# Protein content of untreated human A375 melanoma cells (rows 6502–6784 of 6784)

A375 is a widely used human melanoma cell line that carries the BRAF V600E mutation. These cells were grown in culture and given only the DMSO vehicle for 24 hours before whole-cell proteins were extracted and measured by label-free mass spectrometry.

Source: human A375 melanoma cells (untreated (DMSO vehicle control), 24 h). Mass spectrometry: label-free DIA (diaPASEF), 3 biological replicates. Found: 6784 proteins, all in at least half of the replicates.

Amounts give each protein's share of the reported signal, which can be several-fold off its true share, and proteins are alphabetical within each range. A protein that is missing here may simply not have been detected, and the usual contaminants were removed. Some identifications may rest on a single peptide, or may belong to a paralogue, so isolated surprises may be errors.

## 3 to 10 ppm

| Gene | Description |
| --- | --- |
| ABLIM1 | Actin-binding LIM protein 1 |
| ALAS1 | 5-aminolevulinate synthase, non-specific, mitochondrial |
| ALG3 | Dol-P-Man:Man(5)GlcNAc(2)-PP-Dol alpha-1,3-mannosyltransferase |
| ALKBH6 | Probable RNA/DNA demethylase ALKBH6 |
| AMMECR1L | AMMECR1-like protein |
| AP4B1 | AP-4 complex subunit beta-1 |
| APBB1 | Amyloid beta precursor protein binding family B member 1 |
| APBB2 | Amyloid beta precursor protein binding family B member 2 |
| ATF6B | Cyclic AMP-dependent transcription factor ATF-6 beta |
| B9D2 | B9 domain-containing protein 2 |
| BBC3 | Bcl-2-binding component 3, isoforms 1/2 |
| BDH1 | D-beta-hydroxybutyrate dehydrogenase, mitochondrial |
| BLTP3B | Bridge-like lipid transfer protein family member 3B |
| BORA | Protein aurora borealis |
| C3orf38 | Uncharacterized protein C3orf38 |
| CAMKK2 | Calcium/calmodulin-dependent protein kinase kinase 2 |
| CCDC14 | Coiled-coil domain-containing protein 14 |
| CCNY | Cyclin-Y |
| CDC42EP1 | Cdc42 effector protein 1 |
| CDCA7 | Cell division cycle-associated protein 7 |
| CEP63 | Centrosomal protein of 63 kDa |
| CFAP410 | Cilia- and flagella-associated protein 410 |
| CGREF1 | Cell growth regulator with EF hand domain protein 1 |
| CHMP4C | Charged multivesicular body protein 4c |
| CLU | Clusterin |
| CNNM4 | Metal transporter CNNM4 |
| COL5A2 | Collagen alpha-2(V) chain |
| COPZ2 | Coatomer subunit zeta-2 |
| CPS1 | Carbamoyl-phosphate synthase [ammonia], mitochondrial |
| DAGLB | Diacylglycerol lipase-beta |
| DALRD3 | DALR anticodon-binding domain-containing protein 3 |
| DCAF6 | DDB1- and CUL4-associated factor 6 |
| DCUN1D3 | DCN1-like protein 3 |
| DHDDS | Dehydrodolichyl diphosphate synthase complex subunit DHDDS |
| DOCK6 | Dedicator of cytokinesis protein 6 |
| E2F6 | Transcription factor E2F6 |
| E2F7 | Transcription factor E2F7 |
| ENGASE | Cytosolic endo-beta-N-acetylglucosaminidase |
| EPHB3 | Ephrin type-B receptor 3 |
| EXO1 | Exonuclease 1 |
| FADD | FAS-associated death domain protein |
| FAM171A1 | Protein FAM171A1 |
| FAM53B | Protein FAM53B |
| FBXO4 | F-box only protein 4 |
| FBXO9 | F-box only protein 9 |
| FKRP | Ribitol 5-phosphate transferase FKRP |
| FN3KRP | Ketosamine-3-kinase |
| FOXD3 | Forkhead box protein D3 |
| GBP2 | Guanylate-binding protein 2 |
| GCAT | 2-amino-3-ketobutyrate coenzyme A ligase, mitochondrial |
| GSTCD | Glutathione S-transferase C-terminal domain-containing protein |
| GTPBP6 | Putative GTP-binding protein 6 |
| HEMK2 | Methyltransferase HEMK2 |
| HOXC10 | Homeobox protein Hox-C10 |
| HOXC9 | Homeobox protein Hox-C9 |
| IFIT5 | Interferon-induced protein with tetratricopeptide repeats 5 |
| ING1 | Inhibitor of growth protein 1 |
| INPP5K | Inositol polyphosphate 5-phosphatase K |
| IRAK4 | Interleukin-1 receptor-associated kinase 4 |
| KANSL3 | KAT8 regulatory NSL complex subunit 3 |
| KATNBL1 | KATNB1-like protein 1 |
| KCTD12 | BTB/POZ domain-containing protein KCTD12 |
| KIF21B | Kinesin-like protein KIF21B |
| LEPROTL1 | Leptin receptor overlapping transcript-like 1 |
| LONRF2 | LON peptidase N-terminal domain and RING finger protein 2 |
| LYPLAL1 | Lysophospholipase-like protein 1 |
| MBTPS2 | Membrane-bound transcription factor site-2 protease |
| MEX3D | RNA-binding protein MEX3D |
| MON1B | Vacuolar fusion protein MON1 homolog B |
| MRNIP | MRN complex-interacting protein |
| MSMO1 | Methylsterol monooxygenase 1 |
| MTRES1 | Mitochondrial transcription rescue factor 1 |
| MYD88 | Myeloid differentiation primary response protein MyD88 |
| NADK | NAD kinase |
| NAT9 | Alpha/beta-tubulin-N-acetyltransferase 9 |
| NEU3 | Sialidase-3 |
| NFASC | Neurofascin |
| NR2C1 | Nuclear receptor subfamily 2 group C member 1 |
| NR2E3 | Photoreceptor-specific nuclear receptor |
| NR2F6 | Nuclear receptor subfamily 2 group F member 6 |
| NRM | Nurim |
| ORC5 | Origin recognition complex subunit 5 |
| PARP2 | Poly [ADP-ribose] polymerase 2 |
| PBX1 | Pre-B-cell leukemia transcription factor 1 |
| PCBD2 | Pterin-4-alpha-carbinolamine dehydratase 2 |
| PCIF1 | mRNA (2'-O-methyladenosine-N(6)-)-methyltransferase |
| PEX16 | Peroxisomal membrane protein PEX16 |
| PIEZO1 | Piezo-type mechanosensitive ion channel component 1 |
| PIP4K2B | Phosphatidylinositol 5-phosphate 4-kinase type-2 beta |
| PISD | Phosphatidylserine decarboxylase proenzyme, mitochondrial |
| PLA2G4A | Cytosolic phospholipase A2 |
| PPP2CA | Serine/threonine-protein phosphatase 2A catalytic subunit alpha isoform |
| PRELID3B | PRELI domain containing protein 3B |
| PRORP | Mitochondrial ribonuclease P catalytic subunit |
| PTER | N-acetyltaurine hydrolase |
| QRSL1 | Glutamyl-tRNA(Gln) amidotransferase subunit A, mitochondrial |
| RAB27B | Ras-related protein Rab-27B |
| RAB5IF | GEL complex subunit OPTI |
| RBM45 | RNA-binding protein 45 |
| RNF150 | RING finger protein 150 |
| RNF41 | E3 ubiquitin-protein ligase NRDP1 |
| RRAS | Ras-related protein R-Ras |
| SATB2 | DNA-binding protein SATB2 |
| SCO1 | Protein SCO1 homolog, mitochondrial |
| SENP5 | Sentrin-specific protease 5 |
| SH2B3 | SH2B adapter protein 3 |
| SHPRH | E3 ubiquitin-protein ligase SHPRH |
| SIPA1L2 | Signal-induced proliferation-associated 1-like protein 2 |
| SIVA1 | Apoptosis regulatory protein Siva |
| SLC36A1 | Proton-coupled amino acid transporter 1 |
| SLC38A10 | Solute carrier family 38 member 10 |
| SMAD4 | Mothers against decapentaplegic homolog 4 |
| SMUG1 | Single-strand selective monofunctional uracil DNA glycosylase |
| SMURF2 | E3 ubiquitin-protein ligase SMURF2 |
| SNAP47 | Synaptosomal-associated protein 47 |
| SNX21 | Sorting nexin-21 |
| SOX11 | Transcription factor SOX-11 |
| SREBF2 | Sterol regulatory element-binding protein 2 |
| SS18L1 | Calcium-responsive transactivator |
| SSX2IP | Afadin- and alpha-actinin-binding protein |
| SYNJ2 | Synaptojanin-2 |
| TECPR1 | Tectonin beta-propeller repeat-containing protein 1 |
| TEX15 | Testis-expressed protein 15 |
| TGFBR1 | TGF-beta receptor type-1 |
| TMBIM1 | Protein lifeguard 3 |
| TMEM179B | Transmembrane protein 179B |
| TRAF1 | TNF receptor-associated factor 1 |
| TRAM1 | Translocating chain-associated membrane protein 1 |
| VEZT | Vezatin |
| VMP1 | Vacuole membrane protein 1 |
| WDTC1 | WD and tetratricopeptide repeats protein 1 |
| WFS1 | Wolframin |
| WRAP73 | WD repeat-containing protein WRAP73 |
| XPR1 | Solute carrier family 53 member 1 |
| ZER1 | Protein zer-1 homolog |
| ZFP3 | Zinc finger protein 3 homolog |
| ZMIZ2 | Zinc finger MIZ domain-containing protein 2 |
| ZNF503 | Zinc finger protein 503 |
| ZNF654 | Zinc finger protein 654 |

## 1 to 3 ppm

| Symbol | Name |
| --- | --- |
| ABRAXAS1 | BRCA1-A complex subunit Abraxas 1 |
| AGPAT3 | 1-acyl-sn-glycerol-3-phosphate acyltransferase gamma |
| ANGPTL2 | Angiopoietin-related protein 2 |
| AP5Z1 | AP-5 complex subunit zeta-1 |
| ATAD2B | ATPase family AAA domain-containing protein 2B |
| ATG101 | Autophagy-related protein 101 |
| BET1 | BET1 homolog |
| BGN | Biglycan |
| BTG2 | Protein BTG2 |
| CA5B | Carbonic anhydrase 5B, mitochondrial |
| CCDC127 | Coiled-coil domain-containing protein 127 |
| CENPT | Centromere protein T |
| COX11 | Cytochrome c oxidase assembly protein COX11, mitochondrial |
| CTNNA2 | Catenin alpha-2 |
| CYB5R4 | Cytochrome b5 reductase 4 |
| CYFIP2 | Cytoplasmic FMR1-interacting protein 2 |
| DESI2 | Deubiquitinase DESI2 |
| DLG5 | Disks large homolog 5 |
| DONSON | Protein downstream neighbor of Son |
| DTWD1 | tRNA-uridine aminocarboxypropyltransferase 1 |
| EDEM1 | ER degradation-enhancing alpha-mannosidase-like protein 1 |
| EPS8L2 | Epidermal growth factor receptor kinase substrate 8-like protein 2 |
| ETAA1 | Ewing's tumor-associated antigen 1 |
| EVI2B | Protein EVI2B |
| FAM193B | Protein FAM193B |
| FGD6 | FYVE, RhoGEF and PH domain-containing protein 6 |
| FOSL1 | Fos-related antigen 1 |
| FOXM1 | Forkhead box protein M1 |
| GALNT14 | Polypeptide N-acetylgalactosaminyltransferase 14 |
| GAN | Gigaxonin |
| GAP43 | Neuromodulin |
| GCHFR | GTP cyclohydrolase 1 feedback regulatory protein |
| GKAP1 | G kinase-anchoring protein 1 |
| GNB5 | Guanine nucleotide-binding protein subunit beta-5 |
| GPAM | Glycerol-3-phosphate acyltransferase 1, mitochondrial |
| GPN2 | GPN-loop GTPase 2 |
| GSTM2 | Glutathione S-transferase Mu 2 |
| GXYLT1 | Glucoside xylosyltransferase 1 |
| HBP1 | HMG box-containing protein 1 |
| HDAC5 | Histone deacetylase 5 |
| HMGXB3 | HMG domain-containing protein 3 |
| IFT70A | Intraflagellar transport protein 70A |
| JADE3 | Protein Jade-3 |
| JRKL | Jerky protein homolog-like |
| KCNN4 | Intermediate conductance calcium-activated potassium channel protein 4 |
| KDM2B | Lysine-specific demethylase 2B |
| KDM3A | Lysine-specific demethylase 3A |
| KIAA0930 | Uncharacterized protein KIAA0930 |
| KLF12 | Krueppel-like factor 12 |
| KLHL5 | Kelch-like protein 5 |
| LEPROT | Leptin receptor gene-related protein |
| LIN9 | Protein lin-9 homolog |
| LRIG3 | Leucine-rich repeats and immunoglobulin-like domains protein 3 |
| LTBR | Tumor necrosis factor receptor superfamily member 3 |
| MAP2K5 | Dual specificity mitogen-activated protein kinase kinase 5 |
| MED31 | Mediator of RNA polymerase II transcription subunit 31 |
| MFSD14B | Hippocampus abundant transcript-like protein 1 |
| MKS1 | Tectonic-like complex member MKS1 |
| MOXD1 | DBH-like monooxygenase protein 1 |
| MTBP | Mdm2-binding protein |
| MTF2 | Metal-response element-binding transcription factor 2 |
| MTG1 | Mitochondrial ribosome-associated GTPase 1 |
| MTMR4 | Phosphatidylinositol-3,5-bisphosphate 3-phosphatase MTMR4 |
| NCBP2AS2 | Protein NCBP2AS2 |
| NEMP1 | Nuclear envelope integral membrane protein 1 |
| NHS | Actin remodeling regulator NHS |
| NKIRAS1 | NF-kappa-B inhibitor-interacting Ras-like protein 1 |
| NMT2 | Glycylpeptide N-tetradecanoyltransferase 2 |
| NOS1AP | Carboxyl-terminal PDZ ligand of neuronal nitric oxide synthase protein |
| NOVA2 | RNA-binding protein Nova-2 |
| NRG1 | Pro-neuregulin-1, membrane-bound isoform |
| NTAN1 | Protein N-terminal asparagine amidohydrolase |
| PACC1 | Proton-activated chloride channel |
| PARP10 | Protein mono-ADP-ribosyltransferase PARP10 |
| PGS1 | CDP-diacylglycerol--glycerol-3-phosphate 3-phosphatidyltransferase, mitochondrial |
| PHF12 | PHD finger protein 12 |
| PICK1 | PRKCA-binding protein |
| PKMYT1 | Membrane-associated tyrosine- and threonine-specific cdc2-inhibitory kinase |
| PLD1 | Phospholipase D1 |
| PLEKHF1 | Pleckstrin homology domain-containing family F member 1 |
| PLEKHG2 | Pleckstrin homology domain-containing family G member 2 |
| POC1A | POC1 centriolar protein homolog A |
| PPP1R37 | Protein phosphatase 1 regulatory subunit 37 |
| PPP2R5B | Serine/threonine-protein phosphatase 2A 56 kDa regulatory subunit beta isoform |
| PRR14 | Proline-rich protein 14 |
| PTP4A2 | Protein tyrosine phosphatase type IVA 2 |
| RAB24 | Ras-related protein Rab-24 |
| RAB3IP | Rab-3A-interacting protein |
| RAP2C | Ras-related protein Rap-2c |
| RASA2 | Ras GTPase-activating protein 2 |
| RCE1 | CAAX prenyl protease 2 |
| RCOR2 | REST corepressor 2 |
| RELB | Transcription factor RelB |
| RNF10 | E3 ubiquitin-protein ligase RNF10 |
| RNF170 | E3 ubiquitin-protein ligase RNF170 |
| RPUSD4 | Pseudouridylate synthase RPUSD4, mitochondrial |
| RSAD1 | Radical S-adenosyl methionine domain-containing protein 1, mitochondrial |
| RSBN1 | Lysine-specific demethylase 9 |
| RXRB | Retinoic acid receptor RXR-beta |
| SDCCAG8 | Serologically defined colon cancer antigen 8 |
| SEC14L1 | SEC14-like protein 1 |
| SERPINF1 | Pigment epithelium-derived factor |
| SGO2 | Shugoshin 2 |
| SIK2 | Serine/threonine-protein kinase SIK2 |
| SLC29A2 | Equilibrative nucleoside transporter 2 |
| SLC35A1 | CMP-sialic acid transporter |
| SLC9A1 | Sodium/hydrogen exchanger 1 |
| SMDT1 | Essential MCU regulator, mitochondrial |
| SMYD2 | N-lysine methyltransferase SMYD2 |
| SRR | Serine racemase |
| TAF2 | Transcription initiation factor TFIID subunit 2 |
| TAP2 | Antigen peptide transporter 2 |
| TBC1D14 | TBC1 domain family member 14 |
| TCF4 | Transcription factor 4 |
| TEX30 | Testis-expressed protein 30 |
| TFEB | Transcription factor EB |
| TGFB1 | Transforming growth factor beta-1 proprotein |
| TMUB2 | Transmembrane and ubiquitin-like domain-containing protein 2 |
| TRAF3IP2 | E3 ubiquitin ligase TRAF3IP2 |
| TRAPPC11 | Trafficking protein particle complex subunit 11 |
| TRAPPC6A | Trafficking protein particle complex subunit 6A |
| TRIM36 | E3 ubiquitin-protein ligase TRIM36 |
| TRNP1 | TMF-regulated nuclear protein 1 |
| UNC93B1 | Protein unc-93 homolog B1 |
| UST | Uronyl 2-sulfotransferase |
| XYLT2 | Xylosyltransferase 2 |
| ZBTB11 | Zinc finger and BTB domain-containing protein 11 |
| ZDBF2 | DBF4-type zinc finger-containing protein 2 |
| ZNF121 | Zinc finger protein 121 |
| ZNF131 | Zinc finger protein 131 |
| ZNF286A | Zinc finger protein 286A |
| ZNF451 | E3 SUMO-protein ligase ZNF451 |
| ZNF462 | Zinc finger protein 462 |
| ZNF566 | Zinc finger protein 566 |
| ZNF644 | Zinc finger protein 644 |

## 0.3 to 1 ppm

| Symbol | Name |
| --- | --- |
| ALKBH7 | Alpha-ketoglutarate-dependent dioxygenase alkB homolog 7, mitochondrial |
| APEX2 | DNA-(apurinic or apyrimidinic site) endonuclease 2 |
| BCL7A | B-cell CLL/lymphoma 7 protein family member A |
| CASTOR2 | Cytosolic arginine sensor for mTORC1 subunit 2 |
| HPS3 | BLOC-2 complex member HPS3 |
| N4BP2 | NEDD4-binding protein 2 |
| SENP6 | Sentrin-specific protease 6 |
| TSPAN13 | Tetraspanin-13 |
| ZFYVE26 | Zinc finger FYVE domain-containing protein 26 |